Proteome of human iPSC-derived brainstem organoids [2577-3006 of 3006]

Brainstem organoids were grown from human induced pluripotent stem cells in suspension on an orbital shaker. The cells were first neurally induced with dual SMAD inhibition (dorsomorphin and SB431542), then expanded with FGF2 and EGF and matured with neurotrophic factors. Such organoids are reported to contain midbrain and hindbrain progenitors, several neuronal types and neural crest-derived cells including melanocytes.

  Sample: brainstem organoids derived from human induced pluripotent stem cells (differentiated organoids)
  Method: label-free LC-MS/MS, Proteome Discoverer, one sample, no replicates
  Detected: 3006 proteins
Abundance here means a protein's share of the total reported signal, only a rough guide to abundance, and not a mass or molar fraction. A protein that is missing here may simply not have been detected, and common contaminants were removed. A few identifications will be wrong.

  STXBP3 (Syntaxin-binding protein 3)	4.8 ppm
  UBAP2 (Ubiquitin-associated protein 2)	4.8 ppm
  NPC1 (NPC intracellular cholesterol transporter 1)	4.8 ppm
  TPD52 (Tumor protein D52)	4.8 ppm
  FSD1 (Fibronectin type III and SPRY domain-containing protein 1)	4.8 ppm
  MAD1L1 (Mitotic spindle assembly checkpoint protein MAD1)	4.8 ppm
  MORF4L1 (Mortality factor 4-like protein 1)	4.8 ppm
  DHTKD1 (2-oxoadipate dehydrogenase complex component E1)	4.8 ppm
  NCK2 (Cytoplasmic protein NCK2)	4.7 ppm
  ABCF3 (ATP-binding cassette sub-family F member 3)	4.7 ppm
  MRPS6 (Small ribosomal subunit protein bS6m)	4.7 ppm
  RBM7 (RNA-binding protein 7)	4.7 ppm
  POLR2C (DNA-directed RNA polymerase II subunit RPB3)	4.7 ppm
  MPG (DNA-3-methyladenine glycosylase)	4.7 ppm
  MYH7 (Myosin-7)	4.7 ppm
  RIF1 (Telomere-associated protein RIF1)	4.7 ppm
  KLC4 (Kinesin light chain 4)	4.7 ppm
  SUN1 (SUN domain-containing protein 1)	4.7 ppm
  NDUFAF3 (NADH dehydrogenase [ubiquinone] 1 alpha subcomplex assembly factor 3)	4.7 ppm
  ENOPH1 (Enolase-phosphatase E1)	4.7 ppm
  FOXP4 (Forkhead box protein P4)	4.6 ppm
  CCDC22 (Coiled-coil domain-containing protein 22)	4.6 ppm
  GLS (Glutaminase kidney isoform, mitochondrial)	4.6 ppm
  NUP160 (Nuclear pore complex protein Nup160)	4.6 ppm
  SRSF8 (Serine/arginine-rich splicing factor 8)	4.6 ppm
  CAPN2 (Calpain-2 catalytic subunit)	4.5 ppm
  MOV10 (Helicase MOV-10)	4.5 ppm
  LARS2 (Leucine--tRNA ligase, mitochondrial)	4.5 ppm
  ASS1 (Argininosuccinate synthase)	4.5 ppm
  NPLOC4 (Nuclear protein localization protein 4 homolog)	4.5 ppm
  FYTTD1 (UAP56-interacting factor)	4.5 ppm
  KNOP1 (Lysine-rich nucleolar protein 1)	4.5 ppm
  PACS1 (Phosphofurin acidic cluster sorting protein 1)	4.5 ppm
  ERBB2 (Receptor tyrosine-protein kinase erbB-2)	4.5 ppm
  ANKRD17 (Ankyrin repeat domain-containing protein 17)	4.4 ppm
  FADS1 (Acyl-CoA (8-3)-desaturase)	4.4 ppm
  PPCS (Phosphopantothenate--cysteine ligase)	4.4 ppm
  NIPBL (Nipped-B-like protein)	4.4 ppm
  INTS3 (Integrator complex subunit 3)	4.3 ppm
  SAMD4B (Protein Smaug homolog 2)	4.3 ppm
  MRPL55 (Large ribosomal subunit protein mL55)	4.3 ppm
  ZC2HC1A (Zinc finger C2HC domain-containing protein 1A)	4.3 ppm
  TLE1 (Transducin-like enhancer protein 1)	4.3 ppm
  PRXL2B (Prostamide/prostaglandin F synthase)	4.3 ppm
  CDK6 (Cyclin-dependent kinase 6)	4.3 ppm
  MCU (Calcium uniporter protein, mitochondrial)	4.2 ppm
  NDUFB6 (NADH dehydrogenase [ubiquinone] 1 beta subcomplex subunit 6)	4.2 ppm
  NAV1 (Neuron navigator 1)	4.2 ppm
  SURF4 (Surfeit locus protein 4)	4.2 ppm
  TUBA8 (Tubulin alpha-8 chain)	4.2 ppm
  FREM2 (FRAS1-related extracellular matrix protein 2)	4.1 ppm
  GID8 (Glucose-induced degradation protein 8 homolog)	4.1 ppm
  BMS1 (Ribosome biogenesis protein BMS1 homolog)	4.1 ppm
  VRTN (Vertnin)	4.1 ppm
  NELFB (Negative elongation factor B)	4.1 ppm
  ZPR1 (Zinc finger protein ZPR1)	4.1 ppm
  SREK1 (Splicing regulatory glutamine/lysine-rich protein 1)	4.1 ppm
  AKAP17A (A-kinase anchor protein 17A)	4.1 ppm
  NOP9 (Nucleolar protein 9)	4.1 ppm
  POLR1G (DNA-directed RNA polymerase I subunit RPA34)	4.1 ppm
  MMRN1 (Multimerin-1)	4 ppm
  NECTIN1 (Nectin-1)	4 ppm
  TCEAL4 (Transcription elongation factor A protein-like 4)	4 ppm
  SSNA1 (Microtubule nucleation factor SSNA1)	4 ppm
  OAF (Out at first protein homolog)	4 ppm
  DNAAF5 (Dynein axonemal assembly factor 5)	4 ppm
  OSGEP (tRNA N6-adenosine threonylcarbamoyltransferase)	4 ppm
  BAG2 (BAG family molecular chaperone regulator 2)	3.9 ppm
  SLC30A9 (Proton-coupled zinc antiporter SLC30A9, mitochondrial)	3.9 ppm
  GINS2 (DNA replication complex GINS protein PSF2)	3.9 ppm
  ZNF579 (Zinc finger protein 579)	3.9 ppm
  ANKRD28 (Serine/threonine-protein phosphatase 6 regulatory ankyrin repeat subunit A)	3.9 ppm
  PPM1A (Protein phosphatase 1A)	3.9 ppm
  SNX4 (Sorting nexin-4)	3.9 ppm
  NOC4L (Nucleolar complex protein 4 homolog)	3.9 ppm
  PHF3 (PHD finger protein 3)	3.9 ppm
  FLVCR1 (Choline/ethanolamine transporter FLVCR1)	3.9 ppm
  HSDL1 (Inactive hydroxysteroid dehydrogenase-like protein 1)	3.9 ppm
  LSR (Lipolysis-stimulated lipoprotein receptor)	3.9 ppm
  MORC2 (ATPase MORC2)	3.8 ppm
  MRPL48 (Large ribosomal subunit protein mL48)	3.8 ppm
  FAR1 (Fatty acyl-CoA reductase 1)	3.8 ppm
  CELSR2 (Cadherin EGF LAG seven-pass G-type receptor 2)	3.8 ppm
  MXRA8 (Matrix remodeling-associated protein 8)	3.8 ppm
  RPRD2 (Regulation of nuclear pre-mRNA domain-containing protein 2)	3.8 ppm
  TPM2 (Tropomyosin beta chain)	3.8 ppm
  SEPTIN5 (Septin-5)	3.8 ppm
  ABHD12 (Lysophosphatidylserine lipase ABHD12)	3.8 ppm
  PRPF38A (Pre-mRNA-splicing factor 38A)	3.8 ppm
  MOB1B (MOB kinase activator 1B)	3.8 ppm
  POLR1E (DNA-directed RNA polymerase I subunit RPA49)	3.8 ppm
  AUP1 (Lipid droplet-regulating VLDL assembly factor AUP1)	3.8 ppm
  CUL4B (Cullin-4B)	3.8 ppm
  EMG1 (Ribosomal RNA small subunit methyltransferase NEP1)	3.8 ppm
  EHMT2 (Histone-lysine N-methyltransferase EHMT2)	3.7 ppm
  SLC7A5 (Large neutral amino acids transporter small subunit 1)	3.7 ppm
  PTPN13 (Tyrosine-protein phosphatase non-receptor type 13)	3.7 ppm
  ISCA2 (Iron-sulfur cluster assembly 2 homolog, mitochondrial)	3.7 ppm
  PRKCI (Protein kinase C iota type)	3.6 ppm
  MED17 (Mediator of RNA polymerase II transcription subunit 17)	3.6 ppm
  MED15 (Mediator of RNA polymerase II transcription subunit 15)	3.6 ppm
  SMARCA1 (SWI/SNF-related matrix-associated actin-dependent regulator of chromatin subfamily A member 1)	3.6 ppm
  COPS7A (COP9 signalosome complex subunit 7a)	3.6 ppm
  PURB (Transcriptional regulator protein Pur-beta)	3.6 ppm
  GOLGA3 (Golgin subfamily A member 3)	3.6 ppm
  XPOT (Exportin-T)	3.6 ppm
  VWA1 (von Willebrand factor A domain-containing protein 1)	3.6 ppm
  TMTC3 (Protein O-mannosyl-transferase TMTC3)	3.6 ppm
  NDUFA4 (Cytochrome c oxidase subunit NDUFA4)	3.6 ppm
  H1-2 (Histone H1.2)	3.6 ppm
  CDCA5 (Sororin)	3.5 ppm
  PRORP (Mitochondrial ribonuclease P catalytic subunit)	3.5 ppm
  SNAP29 (Synaptosomal-associated protein 29)	3.5 ppm
  CNOT9 (CCR4-NOT transcription complex subunit 9)	3.5 ppm
  RRP1 (Ribosomal RNA processing protein 1 homolog A)	3.5 ppm
  SORL1 (Sortilin-related receptor)	3.4 ppm
  ANAPC1 (Anaphase-promoting complex subunit 1)	3.4 ppm
  FMR1 (Fragile X messenger ribonucleoprotein 1)	3.4 ppm
  MTFP1 (Mitochondrial fission process protein 1)	3.4 ppm
  PIP4K2B (Phosphatidylinositol 5-phosphate 4-kinase type-2 beta)	3.4 ppm
  STMN2 (Stathmin-2)	3.4 ppm
  CMBL (Carboxymethylenebutenolidase homolog)	3.4 ppm
  PPP1R10 (Serine/threonine-protein phosphatase 1 regulatory subunit 10)	3.4 ppm
  CLN6 (Ceroid-lipofuscinosis neuronal protein 6)	3.4 ppm
  PRKACB (cAMP-dependent protein kinase catalytic subunit beta)	3.4 ppm
  DHX37 (Probable ATP-dependent RNA helicase DHX37)	3.3 ppm
  ABR (Active breakpoint cluster region-related protein)	3.3 ppm
  CLPTM1 (Putative lipid scramblase CLPTM1)	3.3 ppm
  YY1 (Transcriptional repressor protein YY1)	3.3 ppm
  CRLF1 (Cytokine receptor-like factor 1)	3.3 ppm
  ARF5 (ADP-ribosylation factor 5)	3.3 ppm
  SCD (Stearoyl-CoA desaturase)	3.3 ppm
  BEND3 (BEN domain-containing protein 3)	3.3 ppm
  PLK1 (Serine/threonine-protein kinase PLK1)	3.3 ppm
  ZMYM4 (Zinc finger MYM-type protein 4)	3.3 ppm
  DIMT1 (Dimethyladenosine transferase)	3.3 ppm
  TIMM10B (Mitochondrial import inner membrane translocase subunit Tim10 B)	3.3 ppm
  MPHOSPH10 (U3 small nucleolar ribonucleoprotein protein MPP10)	3.3 ppm
  POM121C (Nuclear envelope pore membrane protein POM 121C)	3.2 ppm
  SEC24B (Protein transport protein Sec24B)	3.2 ppm
  LUC7L (Putative RNA-binding protein Luc7-like 1)	3.2 ppm
  TRIM2 (Tripartite motif-containing protein 2)	3.2 ppm
  FAM114A1 (Protein NOXP20)	3.2 ppm
  UTP3 (Something about silencing protein 10)	3.2 ppm
  GINS4 (DNA replication complex GINS protein SLD5)	3.2 ppm
  ACAA1 (3-ketoacyl-CoA thiolase, peroxisomal)	3.2 ppm
  MTFR1L (Mitochondrial fission regulator 1-like)	3.1 ppm
  AFG2A (ATPase family gene 2 protein homolog A)	3.1 ppm
  DDX19B (ATP-dependent RNA helicase DDX19B)	3.1 ppm
  MEPCE (7SK snRNA methylphosphate capping enzyme)	3.1 ppm
  ACSL4 (Long-chain-fatty-acid--CoA ligase 4)	3.1 ppm
  SLC39A10 (Zinc transporter ZIP10)	3.1 ppm
  PUM3 (Pumilio homolog 3)	3.1 ppm
  RBM6 (RNA-binding protein 6)	3.1 ppm
  SLC38A10 (Solute carrier family 38 member 10)	3.1 ppm
  TBC1D4 (TBC1 domain family member 4)	3.1 ppm
  NUDT4 (Diphosphoinositol polyphosphate phosphohydrolase 2)	3.1 ppm
  PBK (Lymphokine-activated killer T-cell-originated protein kinase)	3.1 ppm
  SUGP1 (SURP and G-patch domain-containing protein 1)	3.1 ppm
  CTDSPL2 (CTD small phosphatase-like protein 2)	3 ppm
  SLC35A4 (SLC35A4 upstream open reading frame protein)	3 ppm
  MINK1 (Misshapen-like kinase 1)	3 ppm
  DICER1 (Endoribonuclease Dicer)	3 ppm
  HAX1 (HCLS1-associated protein X-1)	3 ppm
  PDHX (Pyruvate dehydrogenase protein X component, mitochondrial)	3 ppm
  TXLNG (Gamma-taxilin)	3 ppm
  RFC1 (Replication factor C subunit 1)	3 ppm
  ACAD8 (Isobutyryl-CoA dehydrogenase, mitochondrial)	3 ppm
  RBPMS2 (RNA-binding protein with multiple splicing 2)	3 ppm
  F11R (Junctional adhesion molecule A)	3 ppm
  DERL1 (Derlin-1)	3 ppm
  IMPDH1 (Inosine-5'-monophosphate dehydrogenase 1)	3 ppm
  BYSL (Bystin)	3 ppm
  TTC5 (Tetratricopeptide repeat protein 5)	3 ppm
  INCENP (Inner centromere protein)	3 ppm
  H1-3 (Histone H1.3)	3 ppm
  UTP6 (U3 small nucleolar RNA-associated protein 6 homolog)	2.9 ppm
  WASHC3 (WASH complex subunit 3)	2.9 ppm
  KRR1 (KRR1 small subunit processome component homolog)	2.9 ppm
  REXO2 (Oligoribonuclease, mitochondrial)	2.9 ppm
  RAB35 (Ras-related protein Rab-35)	2.9 ppm
  FAM241B (Protein FAM241B)	2.9 ppm
  ZNG1F (Zinc-regulated GTPase metalloprotein activator 1F)	2.9 ppm
  NOP53 (Ribosome biogenesis protein NOP53)	2.8 ppm
  FAF1 (FAS-associated factor 1)	2.8 ppm
  NOL11 (Nucleolar protein 11)	2.8 ppm
  PTPRD (Receptor-type tyrosine-protein phosphatase delta)	2.8 ppm
  TEX10 (Testis-expressed protein 10)	2.8 ppm
  MRE11 (Double-strand break repair protein MRE11)	2.8 ppm
  IQGAP2 (Ras GTPase-activating-like protein IQGAP2)	2.7 ppm
  NOL10 (Nucleolar protein 10)	2.7 ppm
  CHAF1B (Chromatin assembly factor 1 subunit B)	2.7 ppm
  ROR1 (Inactive tyrosine-protein kinase transmembrane receptor ROR1)	2.7 ppm
  NFXL1 (NF-X1-type zinc finger protein NFXL1)	2.7 ppm
  PTK2 (Focal adhesion kinase 1)	2.7 ppm
  CHCHD1 (Small ribosomal subunit protein mS37)	2.7 ppm
  AP1G1 (AP-1 complex subunit gamma-1)	2.7 ppm
  HDAC1 (Histone deacetylase 1)	2.7 ppm
  NOVA1 (RNA-binding protein Nova-1)	2.7 ppm
  MRPL58 (Large ribosomal subunit protein mL62)	2.7 ppm
  WDR75 (WD repeat-containing protein 75)	2.6 ppm
  SCPEP1 (Retinoid-inducible serine carboxypeptidase)	2.6 ppm
  DDX3Y (ATP-dependent RNA helicase DDX3Y)	2.6 ppm
  NUDT11 (Diphosphoinositol polyphosphate phosphohydrolase 3-beta)	2.6 ppm
  RPL37 (Large ribosomal subunit protein eL37)	2.6 ppm
  CPS1 (Carbamoyl-phosphate synthase [ammonia], mitochondrial)	2.6 ppm
  NT5DC1 (5'-nucleotidase domain-containing protein 1)	2.6 ppm
  ISY1 (Pre-mRNA-splicing factor ISY1 homolog)	2.6 ppm
  SMAP1 (Stromal membrane-associated protein 1)	2.5 ppm
  MIPEP (Mitochondrial intermediate peptidase)	2.5 ppm
  UBE2S (Ubiquitin-conjugating enzyme E2 S)	2.5 ppm
  STAG2 (Cohesin subunit SA-2)	2.5 ppm
  DHODH (Dihydroorotate dehydrogenase (quinone), mitochondrial)	2.5 ppm
  PARN (Poly(A)-specific ribonuclease PARN)	2.5 ppm
  BAZ2A (Bromodomain adjacent to zinc finger domain protein 2A)	2.5 ppm
  PNPLA6 (Patatin-like phospholipase domain-containing protein 6)	2.5 ppm
  RBPMS (RNA-binding protein with multiple splicing)	2.5 ppm
  POLR1F (DNA-directed RNA polymerase I subunit RPA43)	2.5 ppm
  NVL (Nuclear valosin-containing protein-like)	2.4 ppm
  SBNO1 (Protein strawberry notch homolog 1)	2.4 ppm
  NCAPD2 (Condensin complex subunit 1)	2.4 ppm
  PPP2R1B (Serine/threonine-protein phosphatase 2A 65 kDa regulatory subunit A beta isoform)	2.4 ppm
  SEPTIN10 (Septin-10)	2.4 ppm
  DAP3 (Small ribosomal subunit protein mS29)	2.4 ppm
  ALG1 (Chitobiosyldiphosphodolichol beta-mannosyltransferase)	2.3 ppm
  CBX2 (Chromobox protein homolog 2)	2.3 ppm
  EML1 (Echinoderm microtubule-associated protein-like 1)	2.3 ppm
  VANGL2 (Vang-like protein 2)	2.3 ppm
  ANK3 (Ankyrin-3)	2.3 ppm
  CRYM (Ketimine reductase mu-crystallin)	2.3 ppm
  CSNK1E (Casein kinase I isoform epsilon)	2.3 ppm
  CCDC137 (Coiled-coil domain-containing protein 137)	2.3 ppm
  NCBP1 (Nuclear cap-binding protein subunit 1)	2.3 ppm
  TRRAP (Transformation/transcription domain-associated protein)	2.3 ppm
  RBMXL1 (RNA binding motif protein, X-linked-like-1)	2.3 ppm
  HAUS6 (HAUS augmin-like complex subunit 6)	2.3 ppm
  FOXK1 (Forkhead box protein K1)	2.2 ppm
  EIF4E2 (Eukaryotic translation initiation factor 4E type 2)	2.2 ppm
  PTN (Pleiotrophin)	2.2 ppm
  OCLN (Occludin)	2.2 ppm
  SURF6 (Surfeit locus protein 6)	2.2 ppm
  MAP2K1 (Dual specificity mitogen-activated protein kinase kinase 1)	2.2 ppm
  STX18 (Syntaxin-18)	2.2 ppm
  CGNL1 (Cingulin-like protein 1)	2.2 ppm
  CLPP (ATP-dependent Clp protease proteolytic subunit, mitochondrial)	2.2 ppm
  CARS2 (Probable cysteine--tRNA ligase, mitochondrial)	2.2 ppm
  NSUN5 (28S rRNA (cytosine-C(5))-methyltransferase)	2.2 ppm
  GALNT7 (N-acetylgalactosaminyltransferase 7)	2.2 ppm
  TIAL1 (Nucleolysin TIAR)	2.2 ppm
  UAP1 (UDP-N-acetylhexosamine pyrophosphorylase)	2.1 ppm
  HACL1 (2-hydroxyacyl-CoA lyase 1)	2.1 ppm
  CTNND2 (Catenin delta-2)	2.1 ppm
  UHRF1 (E3 ubiquitin-protein ligase UHRF1)	2.1 ppm
  VEZF1 (Vascular endothelial zinc finger 1)	2.1 ppm
  TIGAR (Fructose-2,6-bisphosphatase TIGAR)	2.1 ppm
  KIF20A (Kinesin-like protein KIF20A)	2.1 ppm
  PDPR (Pyruvate dehydrogenase phosphatase regulatory subunit, mitochondrial)	2.1 ppm
  DIS3L2 (DIS3-like exonuclease 2)	2.1 ppm
  FLAD1 (FAD synthase)	2.1 ppm
  RRP8 (Ribosomal RNA-processing protein 8)	2.1 ppm
  SUPT4H1 (Transcription elongation factor SPT4)	2 ppm
  AHCYL2 (Adenosylhomocysteinase 3)	2 ppm
  CNOT3 (CCR4-NOT transcription complex subunit 3)	2 ppm
  LEMD3 (Inner nuclear membrane protein Man1)	2 ppm
  TNS3 (Tensin-3)	2 ppm
  MAK16 (Protein MAK16 homolog)	2 ppm
  GNL3L (Guanine nucleotide-binding protein-like 3-like protein)	2 ppm
  CLASP2 (CLIP-associating protein 2)	2 ppm
  STX8 (Syntaxin-8)	1.9 ppm
  PRPSAP1 (Phosphoribosyl pyrophosphate synthase-associated protein 1)	1.9 ppm
  PWP2 (Periodic tryptophan protein 2 homolog)	1.9 ppm
  BTAF1 (TATA-binding protein-associated factor 172)	1.9 ppm
  DDX28 (Probable ATP-dependent RNA helicase DDX28)	1.9 ppm
  POGLUT2 (Protein O-glucosyltransferase 2)	1.9 ppm
  TPPP (Tubulin polymerization-promoting protein)	1.9 ppm
  ABCB7 (Iron-sulfur clusters transporter ABCB7, mitochondrial)	1.8 ppm
  MANBA (Beta-mannosidase)	1.8 ppm
  MRPL9 (Large ribosomal subunit protein bL9m)	1.8 ppm
  YBX3 (Y-box-binding protein 3)	1.8 ppm
  KIFC1 (Kinesin-like protein KIFC1)	1.8 ppm
  UCHL5 (Ubiquitin carboxyl-terminal hydrolase isozyme L5)	1.8 ppm
  PACSIN3 (Protein kinase C and casein kinase substrate in neurons protein 3)	1.8 ppm
  HTT (Huntingtin)	1.8 ppm
  WDR3 (WD repeat-containing protein 3)	1.8 ppm
  GTF3C1 (General transcription factor 3C polypeptide 1)	1.8 ppm
  TRAPPC8 (Trafficking protein particle complex subunit 8)	1.7 ppm
  ACTN3 (Alpha-actinin-3)	1.7 ppm
  ALDH1A2 (Retinal dehydrogenase 2)	1.7 ppm
  FABP3 (Fatty acid-binding protein, heart)	1.7 ppm
  CGN (Cingulin)	1.7 ppm
  MYL9 (Myosin regulatory light polypeptide 9)	1.7 ppm
  CPT1A (Carnitine O-palmitoyltransferase 1, liver isoform)	1.7 ppm
  HMOX1 (Heme oxygenase 1)	1.7 ppm
  RCC1L (RCC1-like G exchanging factor-like protein)	1.7 ppm
  DIAPH1 (Protein diaphanous homolog 1)	1.7 ppm
  CNOT2 (CCR4-NOT transcription complex subunit 2)	1.7 ppm
  CREB1 (Cyclic AMP-responsive element-binding protein 1)	1.7 ppm
  PROM1 (Prominin-1)	1.7 ppm
  ESF1 (ESF1 homolog)	1.7 ppm
  NKRF (NF-kappa-B-repressing factor)	1.6 ppm
  BCAM (Basal cell adhesion molecule)	1.6 ppm
  ATP6V1G2 (V-type proton ATPase subunit G 2)	1.6 ppm
  NUP188 (Nucleoporin NUP188)	1.6 ppm
  NEU1 (Sialidase-1)	1.6 ppm
  ANKLE2 (Ankyrin repeat and LEM domain-containing protein 2)	1.6 ppm
  RAP1GDS1 (Rap1 GTPase-GDP dissociation stimulator 1)	1.5 ppm
  ANK2 (Ankyrin-2)	1.5 ppm
  RAB4A (Ras-related protein Rab-4A)	1.5 ppm
  PI4K2A (Phosphatidylinositol 4-kinase type 2-alpha)	1.5 ppm
  PDP1 ([Pyruvate dehydrogenase [acetyl-transferring]]-phosphatase 1, mitochondrial)	1.5 ppm
  STRN4 (Striatin-4)	1.5 ppm
  YARS2 (Tyrosine--tRNA ligase, mitochondrial)	1.5 ppm
  MRPL52 (Large ribosomal subunit protein mL52)	1.5 ppm
  ATP11C (Phospholipid-transporting ATPase IG)	1.5 ppm
  CDC23 (Cell division cycle protein 23 homolog)	1.4 ppm
  RBM33 (RNA-binding protein 33)	1.4 ppm
  RBBP6 (E3 ubiquitin-protein ligase RBBP6)	1.4 ppm
  HBS1L (HBS1-like protein)	1.4 ppm
  CWC22 (Pre-mRNA-splicing factor CWC22 homolog)	1.4 ppm
  STX12 (Syntaxin-12)	1.4 ppm
  SMARCAD1 (SWI/SNF-related matrix-associated actin-dependent regulator of chromatin subfamily A containing DEAD/H box 1)	1.4 ppm
  PTPRS (Receptor-type tyrosine-protein phosphatase S)	1.4 ppm
  BLVRA (Biliverdin reductase A)	1.4 ppm
  UBE4B (Ubiquitin conjugation factor E4 B)	1.4 ppm
  MRPL44 (Large ribosomal subunit protein mL44)	1.4 ppm
  DNAJB6 (DnaJ homolog subfamily B member 6)	1.4 ppm
  HPDL (4-hydroxyphenylpyruvate dioxygenase-like protein)	1.4 ppm
  DLK1 (Protein delta homolog 1)	1.3 ppm
  TRIM33 (E3 ubiquitin-protein ligase TRIM33)	1.3 ppm
  SMPDL3B (Acid sphingomyelinase-like phosphodiesterase 3b)	1.3 ppm
  TRIM24 (Transcription intermediary factor 1-alpha)	1.3 ppm
  H2BC26 (Histone H2B type 3-B)	1.3 ppm
  ACTR1B (Beta-centractin)	1.3 ppm
  YBX2 (Y-box-binding protein 2)	1.3 ppm
  GINS3 (DNA replication complex GINS protein PSF3)	1.3 ppm
  PPOX (Protoporphyrinogen oxidase)	1.3 ppm
  PPP2R5B (Serine/threonine-protein phosphatase 2A 56 kDa regulatory subunit beta isoform)	1.3 ppm
  SOX2 (Transcription factor SOX-2)	1.2 ppm
  ARL8A (ADP-ribosylation factor-like protein 8A)	1.2 ppm
  SS18 (Protein SSXT)	1.2 ppm
  UBE2C (Ubiquitin-conjugating enzyme E2 C)	1.2 ppm
  RPL22L1 (Ribosomal protein eL22-like)	1.2 ppm
  RRM2 (Ribonucleoside-diphosphate reductase subunit M2)	1.2 ppm
  ENY2 (Transcription and mRNA export factor ENY2)	1.2 ppm
  TBRG4 (FAST kinase domain-containing protein 4)	1.2 ppm
  LARP4 (La-related protein 4)	1.2 ppm
  PHF23 (PHD finger protein 23)	1.2 ppm
  ZNF48 (Zinc finger protein 48)	1.1 ppm
  PDGFRB (Platelet-derived growth factor receptor beta)	1.1 ppm
  DLGAP5 (Disks large-associated protein 5)	1.1 ppm
  CDH1 (Cadherin-1)	1.1 ppm
  SKIC3 (Superkiller complex protein 3)	1.1 ppm
  LYN (Tyrosine-protein kinase Lyn)	1.1 ppm
  RPUSD2 (Pseudouridylate synthase RPUSD2)	1 ppm
  LYAR (Cell growth-regulating nucleolar protein)	1 ppm
  DDX10 (Probable ATP-dependent RNA helicase DDX10)	1 ppm
  QRSL1 (Glutamyl-tRNA(Gln) amidotransferase subunit A, mitochondrial)	1 ppm
  POLRMT (DNA-directed RNA polymerase, mitochondrial)	0.98 ppm
  CHD1 (Chromodomain-helicase-DNA-binding protein 1)	0.97 ppm
  DRG2 (Developmentally-regulated GTP-binding protein 2)	0.96 ppm
  PCDHB5 (Protocadherin beta-5)	0.96 ppm
  SLX9 (Ribosome biogenesis protein SLX9 homolog)	0.95 ppm
  PIMREG (Protein PIMREG)	0.94 ppm
  RNASEH2C (Ribonuclease H2 subunit C)	0.94 ppm
  NLGN4X (Neuroligin-4, X-linked)	0.93 ppm
  PALS1 (Protein PALS1)	0.93 ppm
  GSK3A (Glycogen synthase kinase-3 alpha)	0.92 ppm
  ZNF185 (Zinc finger protein 185)	0.9 ppm
  CDCA8 (Borealin)	0.89 ppm
  SDAD1 (Protein SDA1 homolog)	0.86 ppm
  POLR1A (DNA-directed RNA polymerase I subunit RPA1)	0.85 ppm
  CWC27 (Spliceosome-associated protein CWC27 homolog)	0.84 ppm
  COQ5 (2-methoxy-6-polyprenyl-1,4-benzoquinol methylase, mitochondrial)	0.82 ppm
  AURKB (Aurora kinase B)	0.81 ppm
  CEMIP2 (Cell surface hyaluronidase CEMIP2)	0.81 ppm
  MRPL28 (Large ribosomal subunit protein bL28m)	0.78 ppm
  IMP4 (U3 small nucleolar ribonucleoprotein protein IMP4)	0.75 ppm
  CTSV (Cathepsin L2)	0.73 ppm
  CHD8 (Chromodomain-helicase-DNA-binding protein 8)	0.73 ppm
  FZD7 (Frizzled-7)	0.72 ppm
  PPP4C (Serine/threonine-protein phosphatase 4 catalytic subunit)	0.71 ppm
  MORF4L2 (Mortality factor 4-like protein 2)	0.7 ppm
  LLGL2 (LLGL scribble cell polarity complex component 2)	0.69 ppm
  ZNF281 (Zinc finger protein 281)	0.68 ppm
  DHX33 (ATP-dependent RNA helicase DHX33)	0.67 ppm
  ZC3HAV1 (Zinc finger CCCH-type antiviral protein 1)	0.66 ppm
  KIF15 (Kinesin-like protein KIF15)	0.64 ppm
  CDC20 (Cell division cycle protein 20 homolog)	0.64 ppm
  NAPRT (Nicotinate phosphoribosyltransferase)	0.64 ppm
  SHMT1 (Serine hydroxymethyltransferase, cytosolic)	0.63 ppm
  DAPK1 (Death-associated protein kinase 1)	0.61 ppm
  DST (Dystonin)	0.6 ppm
  MTCL3 (Microtubule cross-linking factor 3)	0.59 ppm
  HEATR1 (HEAT repeat-containing protein 1)	0.56 ppm
  CAPG (Macrophage-capping protein)	0.56 ppm
  SOX3 (Transcription factor SOX-3)	0.54 ppm
  CCDC59 (Thyroid transcription factor 1-associated protein 26)	0.52 ppm
  BAIAP2L1 (BAR/IMD domain-containing adapter protein 2-like 1)	0.5 ppm
  ABT1 (Activator of basal transcription 1)	0.49 ppm
  P3H2 (Prolyl 3-hydroxylase 2)	0.46 ppm
  RECQL (ATP-dependent DNA helicase Q1)	0.46 ppm
  CECR2 (Chromatin remodeling regulator CECR2)	0.46 ppm
  CDCA7L (Cell division cycle-associated 7-like protein)	0.46 ppm
  PCDH1 (Protocadherin-1)	0.45 ppm
  RAB25 (Ras-related protein Rab-25)	0.39 ppm
  RPL26L1 (Ribosomal protein uL24-like)	0.39 ppm
  RPAP1 (RNA polymerase II-associated protein 1)	0.39 ppm
  CENPF (Centromere protein F)	0.38 ppm
  SP100 (Nuclear autoantigen Sp-100)	0.37 ppm
  CWC15 (Spliceosome-associated protein CWC15 homolog)	0.37 ppm
  GPT2 (Alanine aminotransferase 2)	0.35 ppm
  MGA (MAX gene-associated protein)	0.35 ppm
  DHX57 (Putative ATP-dependent RNA helicase DHX57)	0.35 ppm
  STX3 (Syntaxin-3)	0.35 ppm
  H2BC20P (Putative histone H2B type 2-C)	0.35 ppm
  SPEN (Msx2-interacting protein)	0.34 ppm
  BUB1B (Mitotic checkpoint serine/threonine-protein kinase BUB1 beta)	0.31 ppm
  C6orf132 (Uncharacterized protein C6orf132)	0.29 ppm
  EP400 (E1A-binding protein p400)	0.28 ppm
  TRIT1 (tRNA dimethylallyltransferase)	0.26 ppm
  PPP6R3 (Serine/threonine-protein phosphatase 6 regulatory subunit 3)	0.25 ppm
  DUSP11 (RNA/RNP complex-1-interacting phosphatase)	0.23 ppm
  CYFIP2 (Cytoplasmic FMR1-interacting protein 2)	0.22 ppm
  AACS (Acetoacetyl-CoA synthetase)	0.21 ppm
  GUF1 (Translation factor GUF1, mitochondrial)	0.2 ppm
  TFB2M (Dimethyladenosine transferase 2, mitochondrial)	0.18 ppm
  PABPC3 (Polyadenylate-binding protein 3)	0.16 ppm
  PIK3C2A (Phosphatidylinositol 4-phosphate 3-kinase C2 domain-containing subunit alpha)	0.16 ppm
  GFPT2 (Glutamine--fructose-6-phosphate aminotransferase [isomerizing] 2)	0.12 ppm
  AURKA (Aurora kinase A)	0.078 ppm